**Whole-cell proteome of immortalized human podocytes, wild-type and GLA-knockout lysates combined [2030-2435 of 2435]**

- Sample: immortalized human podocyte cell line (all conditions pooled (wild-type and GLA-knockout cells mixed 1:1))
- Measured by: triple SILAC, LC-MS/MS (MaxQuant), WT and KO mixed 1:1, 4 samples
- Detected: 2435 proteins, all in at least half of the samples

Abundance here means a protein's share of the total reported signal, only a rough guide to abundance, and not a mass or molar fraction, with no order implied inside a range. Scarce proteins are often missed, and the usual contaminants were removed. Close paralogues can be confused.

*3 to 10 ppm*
Gene	Protein id	Description
AARS2	Q5JTZ9	Alanine--tRNA ligase, mitochondrial
ABCF1	Q8NE71	ATP-binding cassette sub-family F member 1
ACACA	Q13085	Acetyl-CoA carboxylase 1
ADPGK	Q9BRR6	ADP-dependent glucokinase
AFDN	P55196	Afadin
AGL	P35573	Glycogen debranching enzyme
ANO10	Q9NW15	Anoctamin-10
ARAP1	Q96P48	Arf-GAP with Rho-GAP domain, ANK repeat and PH domain-containing protein 1
ARHGEF1	Q92888	Rho guanine nucleotide exchange factor 1
ARVCF	O00192	Splicing regulator ARVCF
ASCC2	Q9H1I8	Activating signal cointegrator 1 complex subunit 2
ATP5IF1	Q9UII2	ATPase inhibitor, mitochondrial
ATXN2	Q99700	Ataxin-2
BCAT2	O15382	Branched-chain-amino-acid aminotransferase, mitochondrial
BCL2L1	Q07817	Bcl-2-like protein 1
BIN1	O00499	Myc box-dependent-interacting protein 1
C12orf57	Q99622	Protein C10
CAVIN3	Q969G5	Caveolae-associated protein 3
CC2D1A	Q6P1N0	Coiled-coil and C2 domain-containing protein 1A
CCDC124	Q96CT7	Coiled-coil domain-containing protein 124
CCS	O14618	Copper chaperone for superoxide dismutase
CDK6	Q00534	Cyclin-dependent kinase 6
CGGBP1	Q9UFW8	CGG triplet repeat-binding protein 1
CISD1	Q9NZ45	CDGSH iron-sulfur domain-containing protein 1
CLASP2	O75122	CLIP-associating protein 2
CLPP	Q16740	ATP-dependent Clp protease proteolytic subunit, mitochondrial
COG3	Q96JB2	Conserved oligomeric Golgi complex subunit 3
COL8A1	P27658	Collagen alpha-1(VIII) chain
COMMD8	Q9NX08	COMM domain-containing protein 8
COPS5	Q92905	COP9 signalosome complex subunit 5
COPS7B	Q9H9Q2	COP9 signalosome complex subunit 7b
CSTF3	Q12996	Cleavage stimulation factor subunit 3
CYFIP2	Q96F07	Cytoplasmic FMR1-interacting protein 2
CYRIA	Q9H0Q0	CYFIP-related Rac1 interactor A
DBT	P11182	Lipoamide acyltransferase component of branched-chain alpha-keto acid dehydrogenase complex, mitochondrial
DCLK1	O15075	Serine/threonine-protein kinase DCLK1
DERA	Q9Y315	Deoxyribose-phosphate aldolase
DNAJA3	Q96EY1	DnaJ homolog subfamily A member 3, mitochondrial
DNAJC10	Q8IXB1	DnaJ homolog subfamily C member 10
DNAJC19	Q96DA6	Mitochondrial import inner membrane translocase subunit TIM14
DNAJC5	Q9H3Z4	DnaJ homolog subfamily C member 5
DNMT1	P26358	DNA (cytosine-5)-methyltransferase 1
DTD1	Q8TEA8	D-aminoacyl-tRNA deacylase 1
EFL1	Q7Z2Z2	Elongation factor-like GTPase 1
EFNB1	P98172	Ephrin-B1
EGFR	P00533	Epidermal growth factor receptor
EIF2B2	P49770	Translation initiation factor eIF2B subunit beta
ENY2	Q9NPA8	Transcription and mRNA export factor ENY2
EPG5	Q9HCE0	Ectopic P granules protein 5 homolog
EPS15L1	Q9UBC2	Epidermal growth factor receptor substrate 15-like 1
EXOC4	Q96A65	Exocyst complex component 4
F11R	Q9Y624	Junctional adhesion molecule A
FAM98A	Q8NCA5	Protein FAM98A
FBXL18	Q96ME1	F-box/LRR-repeat protein 18
FKBP15	Q5T1M5	FK506-binding protein 15
FKBP5	Q13451	Peptidyl-prolyl cis-trans isomerase FKBP5
FRYL	O94915	Protein furry homolog-like
FUBP3	Q96I24	Far upstream element-binding protein 3
GABARAP/GABARAPL1/GABARAPL2	O95166	Gamma-aminobutyric acid receptor-associated protein
GTF2F1	P35269	General transcription factor IIF subunit 1
GXYLT1	Q4G148	Glucoside xylosyltransferase 1
GYG1	P46976	Glycogenin-1
HDDC3	Q8N4P3	Guanosine-3',5'-bis(diphosphate) 3'-pyrophosphohydrolase MESH1
HMGN1	P05114	Non-histone chromosomal protein HMG-14
HNRNPUL2	Q1KMD3	Heterogeneous nuclear ribonucleoprotein U-like protein 2
IDH3B	O43837	Isocitrate dehydrogenase [NAD] subunit beta, mitochondrial
IKBKB	O14920	Inhibitor of nuclear factor kappa-B kinase subunit beta
INPP1	P49441	Inositol polyphosphate 1-phosphatase
ITGB5	P18084	Integrin beta-5
LIPA	P38571	Lysosomal acid lipase/cholesteryl ester hydrolase
LPCAT1	Q8NF37	Lysophosphatidylcholine acyltransferase 1
LRPAP1	P30533	Alpha-2-macroglobulin receptor-associated protein
LRRC40	Q9H9A6	Leucine-rich repeat-containing protein 40
LSM8	O95777	U6 snRNA-associated Sm-like protein LSm8
LUZP1	Q86V48	Leucine zipper protein 1
LZIC	Q8WZA0	Protein LZIC
MAP2K4	P45985	Dual specificity mitogen-activated protein kinase kinase 4
MBNL1	Q9NR56	Muscleblind-like protein 1
MCCC2	Q9HCC0	Methylcrotonoyl-CoA carboxylase beta chain, mitochondrial
MPI	P34949	Mannose-6-phosphate isomerase
MRPL14	Q6P1L8	Large ribosomal subunit protein uL14m
MRPL27	Q9P0M9	Large ribosomal subunit protein bL27m
MRPL46	Q9H2W6	Large ribosomal subunit protein mL46
MRPL50	Q8N5N7	Large ribosomal subunit protein mL50
MRPL53	Q96EL3	Large ribosomal subunit protein mL53
MRPL54	Q6P161	Large ribosomal subunit protein mL54
MRPL58	Q14197	Large ribosomal subunit protein mL62
MRPS21	P82921	Small ribosomal subunit protein bS21m
MRPS25	P82663	Small ribosomal subunit protein mS25
MRPS31	Q92665	Small ribosomal subunit protein mS31
MTOR	P42345	Serine/threonine-protein kinase mTOR
MTREX	P42285	Exosome RNA helicase MTR4
MTX1	Q13505	Metaxin-1
MX1	P20591	Interferon-induced GTP-binding protein Mx1
MYO9B	Q13459	Unconventional myosin-IXb
NBAS	A2RRP1	NBAS subunit of NRZ tethering complex
NDUFB1	O75438	NADH dehydrogenase [ubiquinone] 1 beta subcomplex subunit 1
NDUFS2	O75306	NADH dehydrogenase [ubiquinone] iron-sulfur protein 2, mitochondrial
NEDD4/NEDD4L	P46934	E3 ubiquitin-protein ligase NEDD4
NELFA	Q9H3P2	Negative elongation factor A
NOSIP	Q9Y314	Nitric oxide synthase-interacting protein
NUCB2	P80303	Nucleobindin-2
NUDT16	Q96DE0	U8 snoRNA-decapping enzyme
NUP188	Q5SRE5	Nucleoporin NUP188
NUP54	Q7Z3B4	Nucleoporin p54
OSBPL11/OSBPL10	Q9BXB4	Oxysterol-binding protein-related protein 11
OTULIN	Q96BN8	Ubiquitin thioesterase otulin
OXR1	Q8N573	Oxidation resistance protein 1
PDZD11	Q5EBL8	PDZ domain-containing protein 11
PGAM5	Q96HS1	Serine/threonine-protein phosphatase PGAM5, mitochondrial
PKN1	Q16512	Serine/threonine-protein kinase N1
PLCB3	Q01970	1-phosphatidylinositol 4,5-bisphosphate phosphodiesterase beta-3
PNKD	Q8N490	Probable thioesterase PNKD
POFUT2	Q9Y2G5	GDP-fucose protein O-fucosyltransferase 2
PPP4R1	Q8TF05	Serine/threonine-protein phosphatase 4 regulatory subunit 1
PRKRA	O75569	Interferon-inducible double-stranded RNA-dependent protein kinase activator A
PSMB9	P28065	Proteasome subunit beta type-9
PSMG1	O95456	Proteasome assembly chaperone 1
PSTPIP2	Q9H939	Proline-serine-threonine phosphatase-interacting protein 2
PTGR1	Q14914	Prostaglandin reductase 1
PUM1	Q14671	Pumilio homolog 1
RIN1	Q13671	Ras and Rab interactor 1
RMDN1	Q96DB5	Regulator of microtubule dynamics protein 1
SACM1L	Q9NTJ5	Phosphatidylinositol-3-phosphatase SAC1
SAR1B	Q9Y6B6	Small COPII coat GTPase SAR1B
SCAF4/SCAF8	O95104	SR-related and CTD-associated factor 4
SCYL1	Q96KG9	N-terminal kinase-like protein
SDC4	P31431	Syndecan-4
SDSL	Q96GA7	Serine dehydratase-like
SEC63	Q9UGP8	Translocation protein SEC63 homolog
SELENOF	O60613	Selenoprotein F
SH3BP1/BARGIN	Q9Y3L3	SH3 domain-binding protein 1
SMARCC1	Q92922	SWI/SNF complex subunit SMARCC1
SNX4	O95219	Sorting nexin-4
SORD	Q00796	Sorbitol dehydrogenase
SPECC1	Q5M775	Cytospin-B
SRSF7	Q16629	Serine/arginine-rich splicing factor 7
STX16	O14662	Syntaxin-16
STXBP2	Q15833	Syntaxin-binding protein 2
SUPT5H	O00267	Transcription elongation factor SPT5
TBC1D9B	Q66K14	TBC1 domain family member 9B
THRAP3	Q9Y2W1	Thyroid hormone receptor-associated protein 3
TIPRL	O75663	TIP41-like protein
TMEM167A	Q8TBQ9	Protein kish-A
TMTC3	Q6ZXV5	Protein O-mannosyl-transferase TMTC3
TOM1	O60784	Target of Myb1 membrane trafficking protein
TRIM22	Q8IYM9	E3 ubiquitin-protein ligase TRIM22
TXNDC9	O14530	Thioredoxin domain-containing protein 9
UBE4B	O95155	Ubiquitin conjugation factor E4 B
USP15	Q9Y4E8	Ubiquitin carboxyl-terminal hydrolase 15
VAMP2	P63027	Vesicle-associated membrane protein 2
VPS25	Q9BRG1	Vacuolar protein-sorting-associated protein 25
VPS53	Q5VIR6	Vacuolar protein sorting-associated protein 53 homolog
WBP11	Q9Y2W2	WW domain-binding protein 11
WBP2	Q969T9	WW domain-binding protein 2
XPOT	O43592	Exportin-T
ZC3HAV1	Q7Z2W4	Zinc finger CCCH-type antiviral protein 1

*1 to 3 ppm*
Symbol	Accession	Protein name
ABAT	P80404	4-aminobutyrate aminotransferase, mitochondrial
ABHD10	Q9NUJ1	Palmitoyl-protein thioesterase ABHD10, mitochondrial
AKAP8	O43823	A-kinase anchor protein 8
ALG5	Q9Y673	Dolichyl-phosphate beta-glucosyltransferase
ANPEP	P15144	Aminopeptidase N
AP3M1	Q9Y2T2	AP-3 complex subunit mu-1
ARHGEF10	O15013	Rho guanine nucleotide exchange factor 10
ATL2	Q8NHH9	Atlastin-2
ATOX1	O00244	Copper transport protein ATOX1
ATP2B1/ATP2B3	P20020	Plasma membrane calcium-transporting ATPase 1
ATP6V1D	Q9Y5K8	V-type proton ATPase subunit D
ATP6V1F	Q16864	V-type proton ATPase subunit F
BAIAP2L1	Q9UHR4	BAR/IMD domain-containing adapter protein 2-like 1
BMP2K	Q9NSY1	BMP-2-inducible protein kinase
BPGM	P07738	Bisphosphoglycerate mutase
BZW2	Q9Y6E2	eIF5-mimic protein 1
CARMIL1	Q5VZK9	F-actin-uncapping protein LRRC16A
CCDC134	Q9H6E4	Coiled-coil domain-containing protein 134
CCNB1	P14635	G2/mitotic-specific cyclin-B1
CDKN2AIPNL	Q96HQ2	CDKN2AIP N-terminal-like protein
CDS2	O95674	Phosphatidate cytidylyltransferase 2
CHLSN	Q9BRJ6	Protein cholesin
CHMP2A	O43633	Charged multivesicular body protein 2a
CHMP2B	Q9UQN3	Charged multivesicular body protein 2b
CHMP3	Q9Y3E7	Charged multivesicular body protein 3
CLUH	O75153	Clustered mitochondria protein homolog
CNBP	P62633	CCHC-type zinc finger nucleic acid binding protein
COMMD5	Q9GZQ3	COMM domain-containing protein 5
CPQ	Q9Y646	Carboxypeptidase Q
CRAT	P43155	Carnitine O-acetyltransferase
CUL1	Q13616	Cullin-1
CUL2	Q13617	Cullin-2
CUL3	Q13618	Cullin-3
CUL5	Q93034	Cullin-5
DAP	P51397	Death-associated protein 1
DHRS7B	Q6IAN0	Dehydrogenase/reductase SDR family member 7B
DIDO1	Q9BTC0	Death-inducer obliterator 1
DNASE2	O00115	Deoxyribonuclease-2-alpha
DOCK7	Q96N67	Dedicator of cytokinesis protein 7
EDC4	Q6P2E9	Enhancer of mRNA-decapping protein 4
EIF2A	Q9BY44	Eukaryotic translation initiation factor 2A
EIF2B1	Q14232	Translation initiation factor eIF2B subunit alpha
EMC2	Q15006	ER membrane protein complex subunit 2
EMC4	Q5J8M3	ER membrane protein complex subunit 4
EXOC7	Q9UPT5	Exocyst complex component 7
FANCI	Q9NVI1	Fanconi anemia group I protein
FBXO22	Q8NEZ5	F-box only protein 22
FSD1	Q9BTV5	Fibronectin type III and SPRY domain-containing protein 1
FXR2/FMR1	P51116	RNA-binding protein FXR2
GATD1	Q8NB37	Glutamine amidotransferase-like class 1 domain-containing protein 1
GINS2	Q9Y248	DNA replication complex GINS protein PSF2
GINS3	Q9BRX5	DNA replication complex GINS protein PSF3
GINS4	Q9BRT9	DNA replication complex GINS protein SLD5
GIT2	Q14161	ARF GTPase-activating protein GIT2
GPAA1	O43292	GPI-anchor transamidase component GPAA1
GPR89B/GPR89A	P0CG08	Golgi pH regulator B
GULP1	Q9UBP9	PTB domain-containing engulfment adapter protein 1
H2AC6/H2AC25/H2AC4	Q93077	Histone H2A type 1-C
HDHD2	Q9H0R4	Haloacid dehalogenase-like hydrolase domain-containing protein 2
HEATR1	Q9H583	HEAT repeat-containing protein 1
HECTD1	Q9ULT8	E3 ubiquitin-protein ligase HECTD1
HIP1R	O75146	Huntingtin-interacting protein 1-related protein
HNRNPDL	O14979	Heterogeneous nuclear ribonucleoprotein D-like
HPCAL1/HPCA	P37235	Hippocalcin-like protein 1
HSPBP1	Q9NZL4	Hsp70-binding protein 1
INTS1	Q8N201	Integrator complex subunit 1
L1CAM	P32004	Neural cell adhesion molecule L1
L3HYPDH	Q96EM0	Trans-3-hydroxy-L-proline dehydratase
LIMD2	Q9BT23	LIM domain-containing protein 2
LMO7	Q8WWI1	LIM domain only protein 7
LPIN3	Q9BQK8	Phosphatidate phosphatase LPIN3
MANBAL	Q9NQG1	Protein MANBAL
MAP2K3	P46734	Dual specificity mitogen-activated protein kinase kinase 3
MIA3	Q5JRA6	Transport and Golgi organization protein 1 homolog
MICAL1	Q8TDZ2	[F-actin]-monooxygenase MICAL1
MOCS2	O96007	Molybdopterin synthase catalytic subunit
MOV10	Q9HCE1	Helicase MOV-10
MRFAP1	Q9Y605	MORF4 family-associated protein 1
MRPL20	Q9BYC9	Large ribosomal subunit protein bL20m
MRPL34	Q9BQ48	Large ribosomal subunit protein bL34m
MRPL48	Q96GC5	Large ribosomal subunit protein mL48
MT-ND4	P03905	NADH-ubiquinone oxidoreductase chain 4
NADK2	Q4G0N4	NAD kinase 2, mitochondrial
NAPG	Q99747	Gamma-soluble NSF attachment protein
NDRG1	Q92597	Protein NDRG1
NDUFB5	O43674	NADH dehydrogenase [ubiquinone] 1 beta subcomplex subunit 5, mitochondrial
NDUFB6	O95139	NADH dehydrogenase [ubiquinone] 1 beta subcomplex subunit 6
NDUFB8	O95169	NADH dehydrogenase [ubiquinone] 1 beta subcomplex subunit 8, mitochondrial
NDUFV2	P19404	NADH dehydrogenase [ubiquinone] flavoprotein 2, mitochondrial
NEK9	Q8TD19	Serine/threonine-protein kinase Nek9
NELFB	Q8WX92	Negative elongation factor B
NIT1	Q86X76	Deaminated glutathione amidase
NLN	Q9BYT8	Neurolysin, mitochondrial
NUDCD2	Q8WVJ2	NudC domain-containing protein 2
NUP43	Q8NFH3	Nucleoporin Nup43
OSGEP	Q9NPF4	tRNA N6-adenosine threonylcarbamoyltransferase
PDE6D	O43924	Retinal rod rhodopsin-sensitive cGMP 3',5'-cyclic phosphodiesterase subunit delta
PI4KA	P42356	Phosphatidylinositol 4-kinase alpha
PIGT	Q969N2	GPI-anchor transamidase component PIGT
PIGU	Q9H490	GPI-anchor transamidase component PIGU
PIK3R1	P27986	Phosphatidylinositol 3-kinase regulatory subunit alpha
PIN4	Q9Y237	Peptidyl-prolyl cis-trans isomerase NIMA-interacting 4
PLCB4	Q15147	1-phosphatidylinositol 4,5-bisphosphate phosphodiesterase beta-4
PMPCB	O75439	Mitochondrial-processing peptidase subunit beta
POLD1	P28340	DNA polymerase delta catalytic subunit
PPAT	Q06203	Amidophosphoribosyltransferase
PPFIA1	Q13136	Liprin-alpha-1
PPP1R14B	Q96C90	Protein phosphatase 1 regulatory subunit 14B
PPP6R2	O75170	Serine/threonine-protein phosphatase 6 regulatory subunit 2
PREP	P48147	Prolyl endopeptidase
PSMG2	Q969U7	Proteasome assembly chaperone 2
PSMG3	Q9BT73	Proteasome assembly chaperone 3
PTP4A2/PTP4A1	Q12974	Protein tyrosine phosphatase type IVA 2
PTPN12	Q05209	Tyrosine-protein phosphatase non-receptor type 12
PTPN14	Q15678	Tyrosine-protein phosphatase non-receptor type 14
RAB34	Q9BZG1	Ras-related protein Rab-34
RAB35	Q15286	Ras-related protein Rab-35
RANBP2	P49792	E3 SUMO-protein ligase RanBP2
RANBP3	Q9H6Z4	Ran-binding protein 3
RBBP7	Q16576	Histone-binding protein RBBP7
RETREG3	Q86VR2	Reticulophagy regulator 3
RICTOR	Q6R327	Rapamycin-insensitive companion of mTOR
RNASEH2A	O75792	Ribonuclease H2 subunit A
RNASEH2C	Q8TDP1	Ribonuclease H2 subunit C
RNMT	O43148	mRNA cap guanine-N(7) methyltransferase
RPL22L1	Q6P5R6	Ribosomal protein eL22-like
RTL8C/RTL8A/RTL8B	A6ZKI3	Retrotransposon Gag-like protein 8C
SEC22A	Q96IW7	Vesicle-trafficking protein SEC22a
SEC24B	O95487	Protein transport protein Sec24B
SETD3	Q86TU7	Actin-histidine N-methyltransferase
SHMT1	P34896	Serine hydroxymethyltransferase, cytosolic
SIN3A	Q96ST3	Paired amphipathic helix protein Sin3a
SLC12A7	Q9Y666	Solute carrier family 12 member 7
SLC25A15	Q9Y619	Mitochondrial ornithine transporter 1
SLC44A2	Q8IWA5	Choline transporter-like protein 2
SLC4A7	Q9Y6M7	Sodium bicarbonate cotransporter 3
SMU1	Q2TAY7	WD40 repeat-containing protein SMU1
SRC/FYN/LYN/…	P12931	Proto-oncogene tyrosine-protein kinase Src
STAT6	P42226	Signal transducer and activator of transcription 6
STRN	O43815	Striatin
STXBP3	O00186	Syntaxin-binding protein 3
SUPT4H1	P63272	Transcription elongation factor SPT4
SYMPK	Q92797	Symplekin
SYNE2	Q8WXH0	Nesprin-2
TIMM9	Q9Y5J7	Mitochondrial import inner membrane translocase subunit Tim9
TMEM126A	Q9H061	Transmembrane protein 126A
TMEM97	Q5BJF2	Sigma intracellular receptor 2
TNFAIP2	Q03169	Tumor necrosis factor alpha-induced protein 2
TPRKB	Q9Y3C4	EKC/KEOPS complex subunit TPRKB
UBA3	Q8TBC4	NEDD8-activating enzyme E1 catalytic subunit
UBA5	Q9GZZ9	Ubiquitin-like modifier-activating enzyme 5
UBE2C	O00762	Ubiquitin-conjugating enzyme E2 C
UBE2D1/UBE2D4	P51668	Ubiquitin-conjugating enzyme E2 D1
UBE2V2	Q15819	Ubiquitin-conjugating enzyme E2 variant 2
UBE4A	Q14139	Ubiquitin conjugation factor E4 A
UBLCP1	Q8WVY7	Ubiquitin-like domain-containing CTD phosphatase 1
USP47	Q96K76	Ubiquitin carboxyl-terminal hydrolase 47
VPS16	Q9H269	Vacuolar protein sorting-associated protein 16 homolog
VPS26C	O14972	Vacuolar protein sorting-associated protein 26C
VPS35L	Q7Z3J2	VPS35 endosomal protein-sorting factor-like
WDR11	Q9BZH6	WD repeat-containing protein 11
XPO7	Q9UIA9	Exportin-7
XRCC1	P18887	DNA repair protein XRCC1
YLPM1	P49750	YLP motif-containing protein 1
ZFYVE16	Q7Z3T8	Zinc finger FYVE domain-containing protein 16
ZNF622	Q969S3	Cytoplasmic 60S subunit biogenesis factor ZNF622
ZRANB2	O95218	Zinc finger Ran-binding domain-containing protein 2

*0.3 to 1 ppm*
Gene	Protein id	Name
ADI1	Q9BV57	Acireductone dioxygenase
AKAP1	Q92667	A-kinase anchor protein 1, mitochondrial
AKT1	P31749	RAC-alpha serine/threonine-protein kinase
ARHGEF7	Q14155	Rho guanine nucleotide exchange factor 7
ATP13A1	Q9HD20	Endoplasmic reticulum transmembrane helix translocase
BORCS7	Q96B45	BLOC-1-related complex subunit 7
CETN2	P41208	Centrin-2
CHCHD2/CHCHD2P9	Q9Y6H1	Coiled-coil-helix-coiled-coil-helix domain-containing protein 2
COL18A1	P39060	Collagen alpha-1(XVIII) chain
COMMD4	Q9H0A8	COMM domain-containing protein 4
CSNK1A1/CSNK1A1L	P48729	Casein kinase I isoform alpha
ERMP1	Q7Z2K6	Endoplasmic reticulum metallopeptidase 1
EXOSC4	Q9NPD3	Exosome complex component RRP41
FAM107B	Q9H098	Protein FAM107B
GDF15	Q99988	Growth/differentiation factor 15
GLRX5	Q86SX6	Glutaredoxin-related protein 5, mitochondrial
GYS1	P13807	Glycogen [starch] synthase, muscle
HAUS6	Q7Z4H7	HAUS augmin-like complex subunit 6
HDDC2	Q7Z4H3	5'-deoxynucleotidase HDDC2
HSBP1	O75506	Heat shock factor-binding protein 1
HYPK	Q9NX55	Huntingtin-interacting protein K
ICMT	O60725	Protein-S-isoprenylcysteine O-methyltransferase
IFIT5	Q13325	Interferon-induced protein with tetratricopeptide repeats 5
IFT27	Q9BW83	Intraflagellar transport protein 27 homolog
KDELR3	O43731	ER lumen protein-retaining receptor 3
KIAA1217	Q5T5P2	Sickle tail protein homolog
LPCAT3	Q6P1A2	Lysophospholipid acyltransferase 5
LSS	P48449	Lanosterol synthase
LTN1	O94822	E3 ubiquitin-protein ligase listerin
MAIP1	Q8WWC4	m-AAA protease-interacting protein 1, mitochondrial
MCRIP1	C9JLW8	Mapk-regulated corepressor-interacting protein 1
MLH1	P40692	DNA mismatch repair protein Mlh1
MZT2B/MZT2A	Q6NZ67	Mitotic-spindle organizing protein 2B
NENF	Q9UMX5	Neudesin
NUP214	P35658	Nuclear pore complex protein Nup214
OSBPL9	Q96SU4	Oxysterol-binding protein-related protein 9
PAPOLA	P51003	Poly(A) polymerase alpha
PHLDA3	Q9Y5J5	Pleckstrin homology-like domain family A member 3
PHLDB2	Q86SQ0	Pleckstrin homology-like domain family B member 2
POLR2L	P62875	DNA-directed RNA polymerases I, II, and III subunit RPABC5
PRKCA	P17252	Protein kinase C alpha type
PTMS	P20962	Parathymosin
PUDP	Q08623	Pseudouridine-5'-phosphatase
PXMP2	Q9NR77	Peroxisomal membrane protein 2
RAMAC	Q9BTL3	RNA guanine-N7 methyltransferase activating subunit
RIGI	O95786	Antiviral innate immune response receptor RIG-I
SAMD9L	Q8IVG5	Sterile alpha motif domain-containing protein 9-like
SELENOT	P62341	Thioredoxin reductase-like selenoprotein T
SLC12A9	Q9BXP2	Solute carrier family 12 member 9
SLC7A1	P30825	High affinity cationic amino acid transporter 1
SMG6	Q86US8	Telomerase-binding protein EST1A
SPTBN2	O15020	Spectrin beta chain, non-erythrocytic 2
SRXN1	Q9BYN0	Sulfiredoxin-1
TIMM21	Q9BVV7	Mitochondrial import inner membrane translocase subunit Tim21
TMEM256	Q8N2U0	Transmembrane protein 256
TRIM33	Q9UPN9	E3 ubiquitin-protein ligase TRIM33
UBE2L6	O14933	Ubiquitin/ISG15-conjugating enzyme E2 L6
UGGT2	Q9NYU1	UDP-glucose:glycoprotein glucosyltransferase 2
VPS13C	Q709C8	Intermembrane lipid transfer protein VPS13C
WWP1/ITCH	Q9H0M0	NEDD4-like E3 ubiquitin-protein ligase WWP1
XPO4	Q9C0E2	Exportin-4

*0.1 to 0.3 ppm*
Gene name	Accession	Protein name
AIG1	Q9NVV5	Androgen-induced gene 1 protein
ASF1B	Q9NVP2	Histone chaperone ASF1B
BLOC1S2	Q6QNY1	Biogenesis of lysosome-related organelles complex 1 subunit 2
CIT	O14578	Citron Rho-interacting kinase
CLDN1	O95832	Claudin-1
CLN6	Q9NWW5	Ceroid-lipofuscinosis neuronal protein 6
COA6	Q5JTJ3	Cytochrome c oxidase assembly factor 6 homolog
FAM210A	Q96ND0	Protein FAM210A
HTT	P42858	Huntingtin
KDELR1	P24390	ER lumen protein-retaining receptor 1
LAMTOR2	Q9Y2Q5	Ragulator complex protein LAMTOR2
MED23	Q9ULK4	Mediator of RNA polymerase II transcription subunit 23
PCM1	Q15154	Pericentriolar material 1 protein
PEX3	P56589	Peroxisomal biogenesis factor 3
RPAP3	Q9H6T3	RNA polymerase II-associated protein 3
SEPTIN10	Q9P0V9	Septin-10
TIMM8B	Q9Y5J9	Mitochondrial import inner membrane translocase subunit Tim8 B
TOMM6	Q96B49	Mitochondrial import receptor subunit TOM6 homolog

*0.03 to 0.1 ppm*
Gene	Protein id	Description
ACADM	P11310	Medium-chain specific acyl-CoA dehydrogenase, mitochondrial
ADIRF	Q15847	Adipogenesis regulatory factor
RDH14	Q9HBH5	Retinol dehydrogenase 14